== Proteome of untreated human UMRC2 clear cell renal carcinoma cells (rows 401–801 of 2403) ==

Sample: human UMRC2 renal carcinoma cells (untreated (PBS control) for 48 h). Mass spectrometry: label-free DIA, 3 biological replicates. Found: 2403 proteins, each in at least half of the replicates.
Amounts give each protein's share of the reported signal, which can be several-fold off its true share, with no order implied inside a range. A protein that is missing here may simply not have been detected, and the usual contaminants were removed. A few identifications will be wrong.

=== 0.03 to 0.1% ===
• ACAA2 (3-ketoacyl-CoA thiolase, mitochondrial)
• ADH5 (Alcohol dehydrogenase class-3)
• ALDH18A1 (Delta-1-pyrroline-5-carboxylate synthase)
• ALDH7A1 (Alpha-aminoadipic semialdehyde dehydrogenase)
• ALDH9A1 (4-trimethylaminobutyraldehyde dehydrogenase)
• ANP32B (Acidic leucine-rich nuclear phosphoprotein 32 family member B)
• ANXA6 (Annexin A6)
• APRT (Adenine phosphoribosyltransferase)
• ARF3/ARF1 (ADP-ribosylation factor 3)
• ARPC2 (Actin-related protein 2/3 complex subunit 2)
• ASNS (Asparagine synthetase [glutamine-hydrolyzing])
• ATP2A2 (Sarcoplasmic/endoplasmic reticulum calcium ATPase 2)
• ATP5F1C (ATP synthase F(1) complex subunit gamma, mitochondrial)
• ATP5MG (ATP synthase F(0) complex subunit g, mitochondrial)
• ATP5PO (ATP synthase peripheral stalk subunit OSCP, mitochondrial)
• ATP6V1A (V-type proton ATPase catalytic subunit A)
• ATP6V1B2 (V-type proton ATPase subunit B, brain isoform)
• BZW1 (eIF5-mimic protein 2)
• C1QBP (Complement component 1 Q subcomponent-binding protein, mitochondrial)
• CACYBP (Calcyclin-binding protein)
• CLUH (Clustered mitochondria protein homolog)
• CNDP2 (Cytosolic non-specific dipeptidase)
• COPB1 (Coatomer subunit beta)
• COPG1 (Coatomer subunit gamma-1)
• COX4I1 (Cytochrome c oxidase subunit 4 isoform 1, mitochondrial)
• CPNE3 (Copine-3)
• CSDE1 (Cold shock domain-containing protein E1)
• CYRIB (CYFIP-related Rac1 interactor B)
• DBI (Acyl-CoA-binding protein)
• DDX21 (Nucleolar RNA helicase 2)
• DEK (Protein DEK)
• DIAPH1 (Protein diaphanous homolog 1)
• DNM2 (Dynamin-2)
• ECI1 (Enoyl-CoA delta isomerase 1, mitochondrial)
• EFTUD2 (116 kDa U5 small nuclear ribonucleoprotein component)
• EIF2S2 (Eukaryotic translation initiation factor 2 subunit 2)
• EIF2S3 (Eukaryotic translation initiation factor 2 subunit 3)
• EIF3CL/EIF3C (Eukaryotic translation initiation factor 3 subunit C-like protein)
• EIF3E (Eukaryotic translation initiation factor 3 subunit E)
• EIF3F (Eukaryotic translation initiation factor 3 subunit F)
• EIF4A3 (Eukaryotic initiation factor 4A-III)
• ELAVL1 (ELAV-like protein 1)
• ESYT1 (Extended synaptotagmin-1)
• FABP5 (Fatty acid-binding protein 5)
• FBL (rRNA 2'-O-methyltransferase fibrillarin)
• FH (Fumarate hydratase, mitochondrial)
• FTL (Ferritin light chain)
• G3BP1 (Ras GTPase-activating protein-binding protein 1)
• GFM1 (Elongation factor G, mitochondrial)
• GLRX3 (Glutaredoxin-3)
• GMPS (GMP synthase [glutamine-hydrolyzing])
• GOT1 (Aspartate aminotransferase, cytoplasmic)
• GSN (Gelsolin)
• GTF2I (General transcription factor II-I)
• HGD (Homogentisate 1,2-dioxygenase)
• HINT1 (Adenosine 5'-monophosphoramidase HINT1)
• HK1 (Hexokinase-1)
• HNRNPH1 (Heterogeneous nuclear ribonucleoprotein H)
• HNRNPR (Heterogeneous nuclear ribonucleoprotein R)
• HPRT1 (Hypoxanthine-guanine phosphoribosyltransferase)
• HSD17B12 (Very-long-chain 3-oxoacyl-CoA reductase)
• HUWE1 (E3 ubiquitin-protein ligase HUWE1)
• HYOU1 (Hypoxia up-regulated protein 1)
• IARS2 (Isoleucine--tRNA ligase, mitochondrial)
• IMMT (MICOS complex subunit MIC60)
• IMPDH2 (Inosine-5'-monophosphate dehydrogenase 2)
• IPO7 (Importin-7)
• KBTBD11 (Kelch repeat and BTB domain-containing protein 11)
• LAMP1 (Lysosome-associated membrane glycoprotein 1)
• LTA4H (Leukotriene A-4 hydrolase)
• MAP1B (Microtubule-associated protein 1B)
• MCM6 (DNA replication licensing factor MCM6)
• MT-CO2 (Cytochrome c oxidase subunit 2)
• MTDH (Protein LYRIC)
• MYH10 (Myosin-10)
• MYO1C (Unconventional myosin-Ic)
• NACA (Nascent polypeptide-associated complex subunit alpha, muscle-specific form)
• NAP1L1 (Nucleosome assembly protein 1-like 1)
• NASP (Nuclear autoantigenic sperm protein)
• NDUFS1 (NADH-ubiquinone oxidoreductase 75 kDa subunit, mitochondrial)
• NOP2 (28S rRNA (cytosine(4447)-C(5))-methyltransferase)
• NSUN2 (RNA cytosine C(5)-methyltransferase NSUN2)
• NUP210 (Nuclear pore membrane glycoprotein 210)
• OAT (Ornithine aminotransferase, mitochondrial)
• OCIAD2 (OCIA domain-containing protein 2)
• OGDH (2-oxoglutarate dehydrogenase complex component E1)
• PABPC4 (Polyadenylate-binding protein 4)
• PACSIN2 (Protein kinase C and casein kinase substrate in neurons protein 2)
• PAK2 (Serine/threonine-protein kinase PAK 2)
• PC (Pyruvate carboxylase, mitochondrial)
• PDHA1 (Pyruvate dehydrogenase E1 component subunit alpha, somatic form, mitochondrial)
• PDHB (Pyruvate dehydrogenase E1 component subunit beta, mitochondrial)
• PFKL (ATP-dependent 6-phosphofructokinase, liver type)
• PGLS (6-phosphogluconolactonase)
• PLIN3 (Perilipin-3)
• POP1 (Ribonucleases P/MRP protein subunit POP1)
• PPA1 (Inorganic pyrophosphatase)
• PRDX4 (Peroxiredoxin-4)
• PSMA3 (Proteasome subunit alpha type-3)
• PSMB1 (Proteasome subunit beta type-1)
• PSMB2 (Proteasome subunit beta type-2)
• PSMB5 (Proteasome subunit beta type-5)
• PSMB6 (Proteasome subunit beta type-6)
• PSMC1 (26S proteasome regulatory subunit 4)
• PSMC2 (26S proteasome regulatory subunit 7)
• PSMC6 (26S proteasome regulatory subunit 10B)
• PSMD1 (26S proteasome non-ATPase regulatory subunit 1)
• PSMD2 (26S proteasome non-ATPase regulatory subunit 2)
• PSMD3 (26S proteasome non-ATPase regulatory subunit 3)
• PSPH (Phosphoserine phosphatase)
• PTGES3 (Prostaglandin E synthase 3)
• PUF60 (Poly(U)-binding-splicing factor PUF60)
• RAB14 (Ras-related protein Rab-14)
• RAD23B (UV excision repair protein RAD23 homolog B)
• RDX (Radixin)
• RIDA (2-iminobutanoate/2-iminopropanoate deaminase)
• RNH1 (Ribonuclease inhibitor)
• RPL11 (Large ribosomal subunit protein uL5)
• RPL18A (Large ribosomal subunit protein eL20)
• RPL21 (Large ribosomal subunit protein eL21)
• RPL3 (Large ribosomal subunit protein uL3)
• RPL35 (Large ribosomal subunit protein uL29)
• RPL36 (Large ribosomal subunit protein eL36)
• RPL38 (Large ribosomal subunit protein eL38)
• RPL9 (Large ribosomal subunit protein uL6)
• RPS17 (Small ribosomal subunit protein eS17)
• RPS26 (Small ribosomal subunit protein eS26)
• RPS27 (Small ribosomal subunit protein eS27)
• RPS4X (Small ribosomal subunit protein eS4, X isoform)
• RPS5 (Small ribosomal subunit protein uS7)
• RTCB (RNA-splicing ligase RtcB homolog)
• S100A11 (Protein S100-A11)
• SARS1 (Serine--tRNA ligase, cytoplasmic)
• SDHA (Succinate dehydrogenase [ubiquinone] flavoprotein subunit, mitochondrial)
• SEPTIN2 (Septin-2)
• SERPINB6 (Serpin B6)
• SF3B2 (Splicing factor 3B subunit 2)
• SFXN3 (Sideroflexin-3)
• SHMT1 (Serine hydroxymethyltransferase, cytosolic)
• SLC25A13 (Electrogenic aspartate/glutamate antiporter SLC25A13, mitochondrial)
• SLC2A1 (Solute carrier family 2, facilitated glucose transporter member 1)
• SNRNP200 (U5 small nuclear ribonucleoprotein 200 kDa helicase)
• SNRPD3 (Small nuclear ribonucleoprotein Sm D3)
• SOD1 (Superoxide dismutase [Cu-Zn])
• SPAG9 (C-Jun-amino-terminal kinase-interacting protein 4)
• SRRM2 (Serine/arginine repetitive matrix protein 2)
• SRSF2 (Serine/arginine-rich splicing factor 2)
• SRSF7 (Serine/arginine-rich splicing factor 7)
• SSB (Lupus La protein)
• SSBP1 (Single-stranded DNA-binding protein, mitochondrial)
• SSRP1 (FACT complex subunit SSRP1)
• STMN1 (Stathmin)
• STRAP (Serine-threonine kinase receptor-associated protein)
• SUB1 (Activated RNA polymerase II transcriptional coactivator p15)
• TPM3 (Tropomyosin alpha-3 chain)
• UBA6 (Ubiquitin-like modifier-activating enzyme 6)
• UGP2 (UTP--glucose-1-phosphate uridylyltransferase)
• UQCRC2 (Cytochrome b-c1 complex subunit 2, mitochondrial)
• USO1 (General vesicular transport factor p115)
• USP5 (Ubiquitin carboxyl-terminal hydrolase 5)
• USP7 (Ubiquitin carboxyl-terminal hydrolase 7)
• VARS1 (Valine--tRNA ligase)
• VPS26A (Vacuolar protein sorting-associated protein 26A)
• YARS1 (Tyrosine--tRNA ligase, cytoplasmic)
• YWHAG (14-3-3 protein gamma)
• ZFR (Zinc finger RNA-binding protein)

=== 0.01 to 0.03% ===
• ABCC2 (ATP-binding cassette sub-family C member 2)
• ABCF1 (ATP-binding cassette sub-family F member 1)
• ACACA (Acetyl-CoA carboxylase 1)
• ACADM (Medium-chain specific acyl-CoA dehydrogenase, mitochondrial)
• ACTN1 (Alpha-actinin-1)
• ADSS2 (Adenylosuccinate synthetase isozyme 2)
• AIMP1 (Aminoacyl tRNA synthase complex-interacting multifunctional protein 1)
• AK4 (Adenylate kinase 4, mitochondrial)
• AKR1C2 (Aldo-keto reductase family 1 member C2)
• ALDH1L2 (Mitochondrial 10-formyltetrahydrofolate dehydrogenase)
• ANP32A (Acidic leucine-rich nuclear phosphoprotein 32 family member A)
• APEH (Acylamino-acid-releasing enzyme)
• APEX1 (DNA repair nuclease/redox regulator APEX1)
• ARHGDIA (Rho GDP-dissociation inhibitor 1)
• ARL2 (ADP-ribosylation factor-like protein 2)
• ARPC3 (Actin-related protein 2/3 complex subunit 3)
• ATAD3A (ATPase family AAA domain-containing protein 3A)
• ATP1B3 (Sodium/potassium-transporting ATPase subunit beta-3)
• ATP5MF (ATP synthase F(0) complex subunit f, mitochondrial)
• ATPAF1 (ATP synthase mitochondrial F1 complex assembly factor 1)
• BAG2 (BAG family molecular chaperone regulator 2)
• BAG6 (Large proline-rich protein BAG6)
• BCAP31 (B-cell receptor-associated protein 31)
• BLMH (Bleomycin hydrolase)
• BLVRB (Flavin reductase (NADPH))
• BPNT1 (3'(2'),5'-bisphosphate nucleotidase 1)
• BUB3 (Mitotic checkpoint protein BUB3)
• C11orf54 (Ester hydrolase C11orf54)
• CAPN1 (Calpain-1 catalytic subunit)
• CAPZA1 (F-actin-capping protein subunit alpha-1)
• CAPZB (F-actin-capping protein subunit beta)
• CARHSP1 (Calcium-regulated heat-stable protein 1)
• CAT (Catalase)
• CDC37 (Hsp90 co-chaperone Cdc37)
• CISD2 (CDGSH iron-sulfur domain-containing protein 2)
• CLTA (Clathrin light chain A)
• COLGALT1 (Procollagen galactosyltransferase 1)
• COX7A2 (Cytochrome c oxidase subunit 7A2, mitochondrial)
• CPNE1 (Copine-1)
• CTPS1 (CTP synthase 1)
• CTSC (Dipeptidyl peptidase 1)
• CYB5R3 (NADH-cytochrome b5 reductase 3)
• DBN1 (Drebrin)
• DDB1 (DNA damage-binding protein 1)
• DDT (D-dopachrome decarboxylase)
• DDX1 (ATP-dependent RNA helicase DDX1)
• DDX39B (Spliceosome RNA helicase DDX39B)
• DDX6 (Probable ATP-dependent RNA helicase DDX6)
• DLAT (Dihydrolipoyllysine-residue acetyltransferase component of pyruvate dehydrogenase complex, mitochondrial)
• DLD (Dihydrolipoyl dehydrogenase, mitochondrial)
• DLST (Dihydrolipoyllysine-residue succinyltransferase component of 2-oxoglutarate dehydrogenase complex, mitochondrial)
• DNAJA1 (DnaJ homolog subfamily A member 1)
• DNM1L (Dynamin-1-like protein)
• DPP4 (Dipeptidyl peptidase 4)
• DRG1 (Developmentally-regulated GTP-binding protein 1)
• DTYMK (Thymidylate kinase)
• DUSP3 (Dual specificity protein phosphatase 3)
• DUT (Deoxyuridine 5'-triphosphate nucleotidohydrolase, mitochondrial)
• ECPAS (Proteasome adapter and scaffold protein ECM29)
• EEF1A2 (Elongation factor 1-alpha 2)
• EGFR (Epidermal growth factor receptor)
• EHHADH (Peroxisomal bifunctional enzyme)
• EIF3D (Eukaryotic translation initiation factor 3 subunit D)
• EIF3L (Eukaryotic translation initiation factor 3 subunit L)
• EIF4G2 (Eukaryotic translation initiation factor 4 gamma 2)
• EIF4H (Eukaryotic translation initiation factor 4H)
• EIF5 (Eukaryotic translation initiation factor 5)
• EIF6 (Eukaryotic translation initiation factor 6)
• EPDR1 (Mammalian ependymin-related protein 1)
• ERO1A (ERO1-like protein alpha)
• ERP44 (Endoplasmic reticulum resident protein 44)
• EWSR1 (RNA-binding protein EWS)
• FAF2 (FAS-associated factor 2)
• FAM162A (Protein FAM162A)
• FARSB (Phenylalanine--tRNA ligase beta subunit)
• FKBP3 (Peptidyl-prolyl cis-trans isomerase FKBP3)
• FLII (Protein flightless-1 homolog)
• FSCN1 (Fascin)
• FUS (RNA-binding protein FUS)
• GALE (UDP-glucose 4-epimerase)
• GDA (Guanine deaminase)
• GET3 (ATPase GET3)
• GLB1 (Beta-galactosidase)
• GLOD4 (Glyoxalase domain-containing protein 4)
• GNA13 (Guanine nucleotide-binding protein subunit alpha-13)
• GNS (N-acetylglucosamine-6-sulfatase)
• GTPBP4 (GTP-binding protein 4)
• H2AZ1/H2AZ2 (Histone H2A.Z)
• HARS1 (Histidine--tRNA ligase, cytoplasmic)
• HDLBP (Vigilin)
• HK2 (Hexokinase-2)
• HM13 (Signal peptide peptidase)
• HNRNPAB (Heterogeneous nuclear ribonucleoprotein A/B)
• HNRNPDL (Heterogeneous nuclear ribonucleoprotein D-like)
• HNRNPF (Heterogeneous nuclear ribonucleoprotein F)
• HSDL2 (Hydroxysteroid dehydrogenase-like protein 2)
• ICAM1 (Intercellular adhesion molecule 1)
• IDH3A (Isocitrate dehydrogenase [NAD] subunit alpha, mitochondrial)
• IGF2BP3 (Insulin-like growth factor 2 mRNA-binding protein 3)
• IGF2R (Cation-independent mannose-6-phosphate receptor)
• IMPA2 (Inositol monophosphatase 2)
• ITGAV (Integrin alpha-V)
• ITGB1 (Integrin beta-1)
• KPNA2 (Importin subunit alpha-1)
• LAMB1 (Laminin subunit beta-1)
• LAMP2 (Lysosome-associated membrane glycoprotein 2)
• LAP3 (Cytosol aminopeptidase)
• LGALS3 (Galectin-3)
• LMAN2 (Vesicular integral-membrane protein VIP36)
• LYPLA1 (Acyl-protein thioesterase 1)
• MAT2A (S-adenosylmethionine synthase isoform type-2)
• ME1 (NADP-dependent malic enzyme)
• METAP2 (Methionine aminopeptidase 2)
• MOV10 (Helicase MOV-10)
• MTREX (Exosome RNA helicase MTR4)
• MYO1B (Unconventional myosin-Ib)
• NAPA (Alpha-soluble NSF attachment protein)
• NDUFA10 (NADH dehydrogenase [ubiquinone] 1 alpha subcomplex subunit 10, mitochondrial)
• NDUFA4 (Cytochrome c oxidase subunit NDUFA4)
• NIPSNAP1 (Protein NipSnap homolog 1)
• NIT2 (Omega-amidase NIT2)
• NLN (Neurolysin, mitochondrial)
• NOP58 (Nucleolar protein 58)
• NPC2 (NPC intracellular cholesterol transporter 2)
• NRDC (Nardilysin)
• NUDC (Nuclear migration protein nudC)
• NUDT21 (Cleavage and polyadenylation specificity factor subunit 5)
• P4HA2 (Prolyl 4-hydroxylase subunit alpha-2)
• PAFAH1B1 (Platelet-activating factor acetylhydrolase IB subunit beta)
• PALS2 (Protein PALS2)
• PDCD5 (Programmed cell death protein 5)
• PDXDC1 (Pyridoxal-dependent decarboxylase domain-containing protein 1)
• PEPD (Xaa-Pro dipeptidase)
• PFKM (ATP-dependent 6-phosphofructokinase, muscle type)
• PGRMC1 (Membrane-associated progesterone receptor component 1)
• PGRMC2 (Membrane-associated progesterone receptor component 2)
• PIR (Pirin)
• PLIN2 (Perilipin-2)
• PLOD1 (Procollagen-lysine,2-oxoglutarate 5-dioxygenase 1)
• PLS1 (Plastin-1)
• PNP (Purine nucleoside phosphorylase)
• PPME1 (Protein phosphatase methylesterase 1)
• PPP1CB (Serine/threonine-protein phosphatase PP1-beta catalytic subunit)
• PPP2R2A (Serine/threonine-protein phosphatase 2A 55 kDa regulatory subunit B alpha isoform)
• PSMA2 (Proteasome subunit alpha type-2)
• PSMA4 (Proteasome subunit alpha type-4)
• PSMB3 (Proteasome subunit beta type-3)
• PSMB4 (Proteasome subunit beta type-4)
• PSMC3 (26S proteasome regulatory subunit 6A)
• PSMC4 (26S proteasome regulatory subunit 6B)
• PSMC5 (26S proteasome regulatory subunit 8)
• PSMD11 (26S proteasome non-ATPase regulatory subunit 11)
• PSMD13 (26S proteasome non-ATPase regulatory subunit 13)
• PSMD14 (26S proteasome non-ATPase regulatory subunit 14)
• PSME1 (Proteasome activator complex subunit 1)
• PTPA (Serine/threonine-protein phosphatase 2A activator)
• PYGL (Glycogen phosphorylase, liver form)
• RAB32 (Ras-related protein Rab-32)
• RAB5C (Ras-related protein Rab-5C)
• RALY (RNA-binding protein Raly)
• RANBP1 (Ran-specific GTPase-activating protein)
• RBM14 (RNA-binding protein 14)
• RCC2 (Protein RCC2)
• RCN1 (Reticulocalbin-1)
• RDH11 (Retinol dehydrogenase 11)
• RECQL (ATP-dependent DNA helicase Q1)
• RNPEP (Aminopeptidase B)
• RNPS1 (RNA-binding protein with serine-rich domain 1)
• RPA1 (Replication protein A 70 kDa DNA-binding subunit)
• RPL19 (Large ribosomal subunit protein eL19)
• RPL28 (Large ribosomal subunit protein eL28)
• RPL29 (Large ribosomal subunit protein eL29)
• RPL34 (Large ribosomal subunit protein eL34)
• RPL35A (Large ribosomal subunit protein eL33)
• RPL36AL (Ribosomal protein eL42-like)
• RPS10 (Small ribosomal subunit protein eS10)
• RPS20 (Small ribosomal subunit protein uS10)
• RPS24 (Small ribosomal subunit protein eS24)
• RRBP1 (Ribosome-binding protein 1)
• RSL1D1 (Ribosomal L1 domain-containing protein 1)
• SARNP (SAP domain-containing ribonucleoprotein)
• SEC22B (Vesicle-trafficking protein SEC22b)
• SEC31A (Protein transport protein Sec31A)
• SEPTIN7 (Septin-7)
• SERPINB1 (Leukocyte elastase inhibitor)
• SF3A1 (Splicing factor 3A subunit 1)
• SF3B1 (Splicing factor 3B subunit 1)
• SFN (14-3-3 protein sigma)
• SLC12A7 (Solute carrier family 12 member 7)
• SLC1A5 (Neutral amino acid transporter B(0))
• SLC25A1 (Tricarboxylate transport protein, mitochondrial)
• SLC25A10 (Mitochondrial dicarboxylate carrier)
• SLC25A6 (ADP/ATP translocase 3)
• SMS (Spermine synthase)
• SNRNP70 (U1 small nuclear ribonucleoprotein 70 kDa)
• SNRPA1 (U2 small nuclear ribonucleoprotein A')
• SNRPB/SNRPN (Small nuclear ribonucleoprotein-associated proteins B and B')
• SNRPD2 (Small nuclear ribonucleoprotein Sm D2)
• SNX2 (Sorting nexin-2)
• SORD (Sorbitol dehydrogenase)
• SRI (Sorcin)
• SRP68 (Signal recognition particle subunit SRP68)
• SRSF9 (Serine/arginine-rich splicing factor 9)
• SSR4 (Translocon-associated protein subunit delta)
• STOML2 (Stomatin-like protein 2, mitochondrial)
• STT3A (Dolichyl-diphosphooligosaccharide--protein glycosyltransferase subunit STT3A)
• SUCLG2 (Succinate--CoA ligase [GDP-forming] subunit beta, mitochondrial)
• SULT1A1 (Sulfotransferase 1A1)
• SUPT16H (FACT complex subunit SPT16)
• TBCD (Tubulin-specific chaperone D)
• TCEA1 (Transcription elongation factor A protein 1)
• TCOF1 (Treacle protein)
• THRAP3 (Thyroid hormone receptor-associated protein 3)
• TJP2 (Tight junction protein 2)
• TNPO1 (Transportin-1)
• TOMM40 (Mitochondrial import receptor subunit TOM40 homolog)
• TOMM70 (Mitochondrial import receptor subunit TOM70)
• TOP1 (DNA topoisomerase 1)
• TPD52 (Tumor protein D52)
• TPT1 (Translationally-controlled tumor protein)
• TXNDC12 (Thioredoxin domain-containing protein 12)
• U2AF2 (Splicing factor U2AF 65 kDa subunit)
• UBE2K (Ubiquitin-conjugating enzyme E2 K)
• UBE2L3 (Ubiquitin-conjugating enzyme E2 L3)
• UBE2V1 (Ubiquitin-conjugating enzyme E2 variant 1)
• UBE2V2 (Ubiquitin-conjugating enzyme E2 variant 2)
• UFD1 (Ubiquitin recognition factor in ER-associated degradation protein 1)
• UGT1A9 (UDP-glucuronosyltransferase 1A9)
• UPP1 (Uridine phosphorylase 1)
• WARS1 (Tryptophan--tRNA ligase, cytoplasmic)
• XPO1 (Exportin-1)
• XRN2 (5'-3' exoribonuclease 2)
• YWHAB (14-3-3 protein beta/alpha)
• YWHAH (14-3-3 protein eta)
• ZYX (Zyxin)